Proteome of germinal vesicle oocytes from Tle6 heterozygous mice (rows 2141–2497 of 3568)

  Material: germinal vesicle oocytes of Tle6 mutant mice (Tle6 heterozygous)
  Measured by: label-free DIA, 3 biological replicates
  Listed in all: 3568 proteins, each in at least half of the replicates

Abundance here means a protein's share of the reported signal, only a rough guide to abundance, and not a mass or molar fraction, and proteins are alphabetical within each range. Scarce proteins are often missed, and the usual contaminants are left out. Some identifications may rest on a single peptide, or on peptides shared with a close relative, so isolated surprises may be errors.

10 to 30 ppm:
  AP2-associated protein kinase 1 (Aak1)
  Alanine--tRNA ligase, mitochondrial (Aars2)
  Multidrug resistance-associated protein 1 (Abcc1)
  (Lyso)-N-acylphosphatidylethanolamine lipase (Abhd4)
  Abl interactor 1 (Abi1)
  Tyrosine-protein kinase ABL2 (Abl2)
  Acetyl-coenzyme A synthetase, cytoplasmic (Acss2)
  AarF domain-containing protein kinase 1 (Adck1)
  ADP-ribosylhydrolase ARH3 (Adprs)
  Mitochondrial inner membrane m-AAA protease component AFG3L1 (Afg3l1)
  Axin interactor, dorsalization-associated protein (Aida)
  RAC-gamma serine/threonine-protein kinase (Akt3)
  Cytosolic 10-formyltetrahydrofolate dehydrogenase (Aldh1l1)
  RNA demethylase ALKBH5 (Alkbh5)
  Activating molecule in BECN1-regulated autophagy protein 1 (Ambra1)
  Ankyrin repeat and LEM domain-containing protein 2 (Ankle2)
  Ankyrin repeat domain-containing protein 27 (Ankrd27)
  Serine/threonine-protein phosphatase 6 regulatory ankyrin repeat subunit B (Ankrd44)
  AP-2 complex subunit alpha-2 (Ap2a2)
  AP-3 complex subunit mu-1 (Ap3m1)
  Amyloid-beta A4 precursor protein-binding family A member 1 (Apba1)
  Apoptosis inhibitor 5 (Api5)
  Brefeldin A-inhibited guanine nucleotide-exchange protein 2 (Arfgef2)
  Histone chaperone ASF1A (Asf1a)
  Ubiquitin-like-conjugating enzyme ATG3 (Atg3)
  Phospholipid-transporting ATPase IB (Atp8a2)
  Ataxin-2-like protein (Atxn2l)
  BAG family molecular chaperone regulator 4 (Bag4)
  Apoptosis regulator BAX (Bax)
  Dual E2 ubiquitin-conjugating enzyme/E3 ubiquitin-protein ligase BIRC6 (Birc6)
  UPF0696 protein C11orf68 homolog (Bles03)
  BRCA1-associated protein (Brap)
  Mitotic checkpoint serine/threonine-protein kinase BUB1 (Bub1)
  Probable cysteine--tRNA ligase, mitochondrial (Cars2)
  Catalase (Cat)
  3-oxoacyl-[acyl-carrier-protein] reductase (Cbr4)
  Coiled-coil domain-containing protein 124 (Ccdc124)
  Coiled-coil domain-containing protein 85C (Ccdc85c)
  Vacuolar fusion protein CCZ1 homolog (Ccz1)
  CD63 antigen (Cd63)
  CD81 antigen (Cd81)
  Cerebellar degeneration-related protein 2 (Cdr2)
  Choline/ethanolamine kinase (Chkb)
  Charged multivesicular body protein 1B2 (Chmp1b2)
  Charged multivesicular body protein 6 (Chmp6)
  Calcineurin B homologous protein 1 (Chp1)
  CAP-Gly domain-containing linker protein 1 (Clip1)
  CAP-Gly domain-containing linker protein 2 (Clip2)
  Clavesin-2 (Clvs2)
  Protein canopy homolog 2 (Cnpy2)
  Conserved oligomeric Golgi complex subunit 7 (Cog7)
  Collagen alpha-6(VI) chain (Col6a6)
  Coactosin-like protein (Cotl1)
  Cytochrome c oxidase assembly protein COX18, mitochondrial (Cox18)
  Cleavage and polyadenylation specificity factor subunit 3 (Cpsf3)
  Quinone oxidoreductase (Cryz)
  Casein kinase I isoform gamma-1 (Csnk1g1)
  Casein kinase II subunit beta (Csnk2b)
  Cathepsin B (Ctsb)
  Transmembrane reductase CYB561D2 (Cyb561d2)
  Cytochrome P450 20A1 (Cyp20a1)
  Cholesterol 24-hydroxylase (Cyp46a1)
  CYFIP-related Rac1 interactor B (Cyrib)
  DDB1- and CUL4-associated factor 1 (Dcaf1)
  DDB1- and CUL4-associated factor 6 (Dcaf6)
  Dynactin subunit 5 (Dctn5)
  Phospholipase DDHD1 (Ddhd1)
  Probable ATP-dependent RNA helicase DDX46 (Ddx46)
  Density-regulated protein (Denr)
  Derlin-1 (Derl1)
  Dehydrogenase/reductase SDR family member 13 (Dhrs13)
  Dehydrogenase/reductase SDR family member 7B (Dhrs7b)
  Diablo IAP-binding mitochondrial protein (Diablo)
  Disco-interacting protein 2 homolog B (Dip2b)
  DnaJ homolog subfamily C member 10 (Dnajc10)
  Dynamin-3 (Dnm3)
  DNA (cytosine-5)-methyltransferase 3A (Dnmt3a)
  Dual specificity protein phosphatase 7 (Dusp7)
  Dynein light chain Tctex-type 1 (Dynlt1)
  EF-hand calcium-binding domain-containing protein 14 (Efcab14)
  Egl nine homolog 1 (Egln1)
  EH domain-containing protein 3 (Ehd3)
  eIF-2-alpha kinase GCN2 (Eif2ak4)
  Eukaryotic translation initiation factor 4 gamma 3 (Eif4g3)
  Eukaryotic translation initiation factor 5B (Eif5b)
  ELAV-like protein 1 (Elavl1)
  Engulfment and cell motility protein 2 (Elmo2)
  Elongator complex protein 2 (Elp2)
  Extended synaptotagmin-2 (Esyt2)
  Exocyst complex component 4 (Exoc4)
  Exosome complex component RRP41 (Exosc4)
  Exosome complex component MTR3 (Exosc6)
  Exosome complex component RRP43 (Exosc8)
  Exosome complex component RRP45 (Exosc9)
  FAS-associated factor 2 (Faf2)
  Fas apoptotic inhibitory molecule 1 (Faim)
  Protein FAM234A (Fam234a)
  Protein FAM91A1 (Fam91a1)
  FERM, ARHGEF and pleckstrin domain-containing protein 1 (Farp1)
  Fibulin-1 (Fbln1)
  F-box only protein 22 (Fbxo22)
  L-fucose kinase (Fcsk)
  Farnesyl pyrophosphate synthase (Fdps)
  Ferredoxin-2, mitochondrial (Fdx2)
  Formin-binding protein 1-like (Fnbp1l)
  Protein farnesyltransferase subunit beta (Fntb)
  Fizzy-related protein homolog (Fzr1)
  UDP-glucose 4-epimerase (Gale)
  N-acetylgalactosamine kinase (Galk2)
  Trifunctional purine biosynthetic protein adenosine-3 (Gart)
  Growth arrest-specific protein 6 (Gas6)
  Glycerophosphoinositol inositolphosphodiesterase GDPD2 (Gdpd2)
  ADP-ribosylation factor-binding protein GGA3 (Gga3)
  ARF GTPase-activating protein GIT1 (Git1)
  Golgin subfamily A member 4 (Golga4)
  Golgin subfamily A member 5 (Golga5)
  Golgi membrane protein 1 (Golm1)
  Aspartate aminotransferase, mitochondrial (Got2)
  G patch domain-containing protein 11 (Gpatch11)
  Neuronal membrane glycoprotein M6-b (Gpm6b)
  Glutathione peroxidase 6 (Gpx6)
  Gametocyte-specific factor 1 (Gtsf1)
  Histone H1.4 (H1-4)
  Histidine ammonia-lyase (Hal)
  HAUS augmin-like complex subunit 5 (Haus5)
  Hemoglobin subunit alpha (Hba)
  Hemoglobin subunit beta-1 (Hbb-b1)
  Probable E3 ubiquitin-protein ligase HERC4 (Herc4)
  Protein HGH1 homolog (Hgh1)
  Abasic site processing protein HMCES (Hmces)
  High mobility group protein B3 (Hmgb3)
  Hydroxymethylglutaryl-CoA lyase, mitochondrial (Hmgcl)
  Hydroxymethylglutaryl-CoA synthase, cytoplasmic (Hmgcs1)
  Heterogeneous nuclear ribonucleoprotein A0 (Hnrnpa0)
  Protein Hook homolog 3 (Hook3)
  3-keto-steroid reductase/17-beta-hydroxysteroid dehydrogenase 7 (Hsd17b7)
  Hsp70-binding protein 1 (Hspbp1)
  Protein HTATIP2 (Htatip2)
  Huntingtin (Htt)
  Intraflagellar transport protein 22 homolog (Ift22)
  Ig gamma-1 chain C region secreted form (Ighg1)
  Importin-8 (Ipo8)
  Integrin beta-5 (Itgb5)
  Inositol 1,4,5-trisphosphate-gated calcium channel ITPR1 (Itpr1)
  Sperm-egg fusion protein Juno (Izumo1r)
  Kinesin-like protein KIF1C (Kif1c)
  Kinesin-1 heavy chain (Kif5b)
  KIF-binding protein (Kifbp)
  Kelch domain-containing protein 2 (Klhdc2)
  Kelch-like protein 8 (Klhl8)
  Small kinetochore-associated protein (Knstrn)
  Importin subunit alpha-3 (Kpna4)
  Lysosome-associated membrane glycoprotein 2 (Lamp2)
  Ragulator complex protein LAMTOR3 (Lamtor3)
  LHFPL tetraspan subfamily member 2 protein (Lhfpl2)
  LIM domain kinase 1 (Limk1)
  VIP36-like protein (Lman2l)
  Leucine-rich repeat flightless-interacting protein 1 (Lrrfip1)
  U6 snRNA-associated Sm-like protein LSm8 (Lsm8)
  Putative RNA-binding protein Luc7-like 2 (Luc7l2)
  Protein LZIC (Lzic)
  E3 ubiquitin-protein transferase MAEA (Maea)
  Membrane-associated guanylate kinase, WW and PDZ domain-containing protein 1 (Magi1)
  MARCKS-related protein (Marcksl1)
  Myelin basic protein (Mbp)
  Malonyl-CoA-acyl carrier protein transacylase, mitochondrial (Mcat)
  Protein Mdm4 (Mdm4)
  LRP chaperone MESD (Mesd)
  Migration and invasion enhancer 1 (Mien1)
  Corrinoid adenosyltransferase MMAB (Mmab)
  MOB kinase activator 2 (Mob2)
  Mannosyl-oligosaccharide glucosidase (Mogs)
  Motile sperm domain-containing protein 2 (Mospd2)
  Large ribosomal subunit protein mL38 (Mrpl38)
  Large ribosomal subunit protein mL45 (Mrpl45)
  Small ribosomal subunit protein uS17m (Mrps17)
  Small ribosomal subunit protein mS22 (Mrps22)
  Small ribosomal subunit protein mS33 (Mrps33)
  Mitochondrial fission regulator 2 (Mtfr2)
  Bifunctional methylenetetrahydrofolate dehydrogenase/cyclohydrolase, mitochondrial (Mthfd2)
  MYG1 exonuclease (Myg1)
  N-alpha-acetyltransferase 25, NatB auxiliary subunit (Naa25)
  Probable N-acetyltransferase 14 (Nat14)
  NADH dehydrogenase [ubiquinone] 1 alpha subcomplex subunit 7 (Ndufa7)
  NADH dehydrogenase [ubiquinone] 1 alpha subcomplex assembly factor 4 (Ndufaf4)
  NADH dehydrogenase [ubiquinone] iron-sulfur protein 5 (Ndufs5)
  Adaptin ear-binding coat-associated protein 1 (Necap1)
  Serine/threonine-protein kinase Nek3 (Nek3)
  Ninein (Nin)
  Notchless protein homolog 1 (Nle1)
  Homeobox protein NOBOX (Nobox)
  Nucleolar and coiled-body phosphoprotein 1 (Nolc1)
  Nucleolar protein 58 (Nop58)
  RNA cytosine C(5)-methyltransferase NSUN2 (Nsun2)
  NudC domain-containing protein 1 (Nudcd1)
  Diphosphoinositol polyphosphate phosphohydrolase 1 (Nudt3)
  Nuclear pore complex protein Nup107 (Nup107)
  Nucleoporin NUP35 (Nup35)
  Nuclear pore complex protein Nup98-Nup96 (Nup98)
  Protein odr-4 homolog (Odr4)
  Optineurin (Optn)
  Deubiquitinase OTUD6B (Otud6b)
  Oxidation resistance protein 1 (Oxr1)
  PAN2-PAN3 deadenylation complex subunit Pan3 (Pan3)
  Pericentriolar material 1 protein (Pcm1)
  Prenylcysteine oxidase 1-like (Pcyox1l)
  Programmed cell death protein 2 (Pdcd2)
  2',5'-phosphodiesterase 12 (Pde12)
  Platelet endothelial cell adhesion molecule (Pecam1)
  Xaa-Pro dipeptidase (Pepd)
  Peroxisomal ATPase PEX1 (Pex1)
  Phosphatidylinositol 4-kinase alpha (Pi4ka)
  Phosphatidylinositol-binding clathrin assembly protein (Picalm)
  GPI-anchor transamidase component PIGS (Pigs)
  GPI-anchor transamidase component PIGU (Pigu)
  Phosphatidylinositol 4-phosphate 3-kinase C2 domain-containing subunit alpha (Pik3c2a)
  Piwi-like protein 2 (Piwil2)
  Plakophilin-1 (Pkp1)
  Phospholipase D1 (Pld1)
  Mitochondrial-processing peptidase subunit alpha (Pmpca)
  Pyridoxine-5'-phosphate oxidase (Pnpo)
  DNA polymerase delta catalytic subunit (Pold1)
  DNA polymerase delta subunit 3 (Pold3)
  Polymerase delta-interacting protein 2 (Poldip2)
  DNA-directed RNA polymerase II subunit RPB3 (Polr2c)
  Inorganic pyrophosphatase 2, mitochondrial (Ppa2)
  Liprin-beta-2 (Ppfibp2)
  Peptidyl-prolyl cis-trans isomerase H (Ppih)
  Peptidyl-prolyl cis-trans isomerase-like 1 (Ppil1)
  Protein phosphatase 1 regulatory subunit 12A (Ppp1r12a)
  Neurabin-2 (Ppp1r9b)
  Serine/threonine-protein phosphatase 2A 55 kDa regulatory subunit B alpha isoform (Ppp2r2a)
  Serine/threonine-protein phosphatase 2A 55 kDa regulatory subunit B delta isoform (Ppp2r2d)
  Serine/threonine-protein phosphatase 6 catalytic subunit (Ppp6c)
  Serine/threonine-protein phosphatase 6 regulatory subunit 1 (Ppp6r1)
  Prolyl endopeptidase (Prep)
  cAMP-dependent protein kinase type II-beta regulatory subunit (Prkar2b)
  U4/U6 small nuclear ribonucleoprotein Prp3 (Prpf3)
  Protein PRRC2A (Prrc2a)
  Proline-serine-threonine phosphatase-interacting protein 1 (Pstpip1)
  Receptor-type tyrosine-protein phosphatase alpha (Ptpra)
  Receptor-type tyrosine-protein phosphatase F (Ptprf)
  Receptor-type tyrosine-protein phosphatase gamma (Ptprg)
  6-pyruvoyl tetrahydrobiopterin synthase (Pts)
  UPF0489 protein C5orf22 homolog (Q8BGC1)
  Guanine nucleotide exchange factor for Rab-3A (Rab3il1)
  Geranylgeranyl transferase type-2 subunit beta (Rabggtb)
  DNA repair protein RAD51 homolog 1 (Rad51)
  Ankycorbin (Rai14)
  E3 SUMO-protein ligase RanBP2 (Ranbp2)
  Ras-related protein Rap-1b (Rap1b)
  Transcription factor p65 (Rela)
  Reticulophagy regulator 2 (Retreg2)
  Replication factor C subunit 1 (Rfc1)
  Replication factor C subunit 5 (Rfc5)
  DNA-binding protein Rfx5 (Rfx5)
  Regulator of G-protein signaling 10 (Rgs10)
  GTP-binding protein Rheb (Rheb)
  RING finger protein 24 (Rnf24)
  mRNA cap guanine-N(7) methyltransferase (Rnmt)
  Ribosomal protein S6 kinase beta-2 (Rps6kb2)
  Ribosome-binding protein 1 (Rrbp1)
  Sal-like protein 4 (Sall4)
  Protein scribble homolog (Scrib)
  Secernin-2 (Scrn2)
  Syntenin-1 (Sdcbp)
  Protein adenylyltransferase SelO, mitochondrial (Selenoo)
  Selenide, water dikinase 2 (Sephs2)
  Shootin-1 (Shtn1)
  SKA complex subunit 3 (Ska3)
  SLAIN motif-containing protein 2 (Slain2)
  Histone RNA hairpin-binding protein (Slbp)
  Solute carrier family 26 member 6 (Slc26a6)
  Long-chain fatty acid transport protein 1 (Slc27a1)
  High affinity cationic amino acid transporter 1 (Slc7a1)
  Stromal membrane-associated protein 1 (Smap1)
  SWI/SNF complex subunit SMARCC1 (Smarcc1)
  Structural maintenance of chromosomes flexible hinge domain-containing protein 1 (Smchd1)
  SPARC-related modular calcium-binding protein 2 (Smoc2)
  Acid sphingomyelinase-like phosphodiesterase 3b (Smpdl3b)
  Small nuclear ribonucleoprotein G (Snrpg)
  Sperm-associated antigen 7 (Spag7)
  Spermatogenesis-associated serine-rich protein 2 (Spats2)
  Signal peptidase complex subunit 1 (Spcs1)
  Signal recognition particle 9 kDa protein (Srp9)
  Serrate RNA effector molecule homolog (Srrt)
  StAR-related lipid transfer protein 7, mitochondrial (Stard7)
  Metalloreductase STEAP3 (Steap3)
  Serine/threonine-protein kinase 25 (Stk25)
  Syntaxin-16 (Stx16)
  Syntaxin-binding protein 1 (Stxbp1)
  Inactive C-alpha-formylglycine-generating enzyme 2 (Sumf2)
  Synaptotagmin-like protein 4 (Sytl4)
  Phosphatidate cytidylyltransferase, mitochondrial (Tamm41)
  RISC-loading complex subunit TARBP2 (Tarbp2)
  Tyrosyl-DNA phosphodiesterase 2 (Tdp2)
  Tudor domain-containing protein 3 (Tdrd3)
  Tudor domain-containing protein 5 (Tdrd5)
  Tudor domain-containing protein 7 (Tdrd7)
  Thyroid hormone receptor-associated protein 3 (Thrap3)
  Complex I assembly factor TIMMDC1, mitochondrial (Timmdc1)
  Transmembrane 7 superfamily member 3 (Tm7sf3)
  Calcium load-activated calcium channel (Tmco1)
  Transmembrane emp24 domain-containing protein 3 (Tmed3)
  Transmembrane protein 120A (Tmem120a)
  Transmembrane protein 135 (Tmem135)
  Transmembrane protein 143 (Tmem143)
  Transmembrane protein 245 (Tmem245)
  Transmembrane protein 41B (Tmem41b)
  Transmembrane protein 59 (Tmem59)
  Mechanosensitive cation channel TMEM63B (Tmem63b)
  Lamina-associated polypeptide 2, isoforms beta/delta/epsilon/gamma (Tmpo)
  Nucleoprotein TPR (Tpr)
  Translocating chain-associated membrane protein 1 (Tram1)
  Trafficking protein particle complex subunit 12 (Trappc12)
  Trafficking protein particle complex subunit 13 (Trappc13)
  Tetraspanin-9 (Tspan9)
  Pre-rRNA-processing protein TSR2 homolog (Tsr2)
  Tubulin alpha chain-like 3 (Tubal3)
  Gamma-tubulin complex component 2 (Tubgcp2)
  Golgi apparatus membrane protein TVP23 homolog B (Tvp23b)
  Twinfilin-2 (Twf2)
  Thioredoxin domain-containing protein 9 (Txndc9)
  Tyrosine-protein kinase receptor TYRO3 (Tyro3)
  S-adenosyl-L-methionine-dependent tRNA 4-demethylwyosine synthase TYW1 (Tyw1)
  Ubiquitin-conjugating enzyme E2 J1 (Ube2j1)
  Ubiquitin-conjugating enzyme E2 variant 2 (Ube2v2)
  Ubiquitin conjugation factor E4 A (Ube4a)
  Ubiquilin-1 (Ubqln1)
  Ubiquilin-2 (Ubqln2)
  E3 UFM1-protein ligase 1 (Ufl1)
  Ufm1-specific protease 2 (Ufsp2)
  Uroporphyrinogen decarboxylase (Urod)
  Ubiquitin carboxyl-terminal hydrolase 24 (Usp24)
  Ubiquitin carboxyl-terminal hydrolase 8 (Usp8)
  Versican core protein (Vcan)
  Deubiquitinating protein VCPIP1 (Vcpip1)
  Villin-1 (Vil1)
  Vimentin (Vim)
  Pantetheinase (Vnn1)
  Vacuolar protein-sorting-associated protein 25 (Vps25)
  Vam6/Vps39-like protein (Vps39)
  Vacuolar protein sorting-associated protein 4B (Vps4b)
  Vacuolar protein sorting-associated protein 51 homolog (Vps51)
  Vacuolar protein sorting-associated protein 53 homolog (Vps53)
  WD repeat-containing protein 18 (Wdr18)
  pre-mRNA 3' end processing protein WDR33 (Wdr33)
  WD repeat-containing protein 48 (Wdr48)
  WD repeat-containing protein 7 (Wdr7)
  Tyrosine--tRNA ligase, cytoplasmic (Yars1)
  Protein YIPF6 (Yipf6)
  YTH domain-containing family protein 1 (Ythdf1)
  YTH domain-containing family protein 3 (Ythdf3)
  BUB3-interacting and GLEBS motif-containing protein ZNF207 (Znf207)
  NFX1-type zinc finger-containing protein 1 (Znfx1)
  Zinc finger Ran-binding domain-containing protein 2 (Zranb2)
  Protein zwilch homolog (Zwilch)